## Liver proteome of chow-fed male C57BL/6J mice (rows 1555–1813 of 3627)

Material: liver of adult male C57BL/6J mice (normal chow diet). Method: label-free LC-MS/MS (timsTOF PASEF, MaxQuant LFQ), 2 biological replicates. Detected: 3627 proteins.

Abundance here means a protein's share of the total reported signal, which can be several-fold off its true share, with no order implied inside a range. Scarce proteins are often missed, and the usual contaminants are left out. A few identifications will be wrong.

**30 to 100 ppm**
Abcb4; Abcf1; Abcg2; Abhd6; Acot8; Actr1b; Afdn; Agpat3; Ahcyl1; Akap1; Aldoc; Ap1g1; Ap1m1; Ap2a1; Ap3d1.
Apmap; Arhgdib; Arl1; Arl8a; Arsb; Asgr2; Aspa; Atg3; Atg7; Atl2; Atp6v1g1; Bpgm; C8g; Ca5a; Cacybp.
Capn1; Casp3; Casp8; Cast; Cd38; Cd81; Cd82; Cisd3; Ckb; Clptm1; Cnbp; Coa7; Cog1; Col6a1; Copg2.
Cops2; Cops5; Cops6; Coq5; Coq7; Cpne1; Csnk2a1; Csnk2b; Ctss; Cul1; Cul2; Dap3; Dcaf11; Dcps; Dctn1.
Ddx3x/D1Pas1; Derl2; Des; Dhcr7; Dusp3; Ecpas; Efhd2; Eftud2; Eif1a; Eif4a3; Eif4e; Eif4e2; Eif4g2; Emc2; Eps15l1.
Ero1b; Exoc7; Fads1; Fam136a; Fam162a; Fcgr2; Fkbp1a; Flad1; Flot1; Fndc3a; Fubp1; Fus; G3bp2; Gatad2b; Get3.
Gfm2; Ggact; Gimap4; Gna11; Gnai3; Gnas; Gng12; Grn; Gtf2e1; H2-D1; Hdhd5; Hmox2; Hnrnph2; Hsd17b7; Hspa4l.
Hspb1; Huwe1; Ifih1; Igbp1; Ilk; Impdh2; Inf2; Ipo5; Iqgap1; Itih4; Kgd4; Ktn1; L3hypdh; Lamp1; Lamp2.
Lin7a; Lrrc47; Lss; Lum; Lypla2; M6pr; Macf1; Map2k2; Mat2a; Mat2b; Mbl2; Mcee; Mcfd2; Memo1; Mfn1.
Miga2; Mindy1; Mmab; Mov10; Mpi; Mrpl11; Mrpl37; Mrps23; Mrps7; Mrps9; Mrrf; Mtap; Mtatp6; Mtnd4; Mup17.
Myh10; Nags; Nap1l1; Nat8f1/Nat8b-ps; Ncln; Ndufaf1; Nedd4; Nln; Nploc4; Nrdc; Nsun2; Nudcd2; Numa1; Nup85; Osbp.
Osbpl1a; Oxsr1; Pafah2; Pdk1; Pfkm; Pgrmc2; Phpt1; Phyhd1; Pla2g12b; Plvap; Plxnb2; Ppp2r2a; Ppp5c; Ppp6r3; Preb.
Prkar1a; Psmb7; Ptcd3; Ptpn6; Ptprd; Pxmp2; Pygb; UPF0598 protein C8orf82 homolog (Q8VE95); Protein C19orf12 homolog (Q8WUR0); Uncharacterized protein C2orf72 homolog (Q9CYS6); Rab21; Rae1; Rai14; Raly; Ranbp1.
Ranbp2; Rangap1; Rbbp9; Rbm14; Rbm39; Rbm47; Rer1; Rhot1; Rhot2; Rpl34; Rtn4; Scamp3; Sdf2l1; Siae; Sirt2.
Slc22a1; Slc25a42; Slc29a1; Slc6a13; Smc1a; Snrnp70; Snrpg; Snx3; Soat2; Srr; Srsf5; Stat5b/Stat5a; Stim1; Stt3b; Stx4.
Sumo2; Surf4; Tat; Tbca; Tbcel; Tfam; Timm8b; Tinagl1; Tjp2; Tm7sf2; Tm9sf2; Tmbim6; Tmed5; Tmed9; Tmem214.
Tnks1bp1; Tomm22; Top1; Top2b; Tor1aip1; Tra2b; Tsfm; Txndc12; Txndc17; Uap1; Ube2k; Ubqln2; Ufd1; Ufm1; Ugt3a1.
Usp47; Wdr11; Xpo1; Zmpste24.